Omega-amidase NIT2 (NIT2) in Felis catus

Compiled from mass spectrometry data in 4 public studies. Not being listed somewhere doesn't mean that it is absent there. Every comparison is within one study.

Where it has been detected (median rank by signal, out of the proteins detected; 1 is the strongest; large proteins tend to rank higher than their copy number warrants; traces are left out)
oocytes [rank 270 of 3200 (1 study)]
renal medulla [rank 420 of 2400 (1 study)]
renal cortex [rank 530 of 2600 (1 study)]
skeletal muscle [rank 610 of 2100 (1 study)]
brain [rank 540 of 1300 (1 study)]
connective tissue [rank 760 of 1800 (1 study)]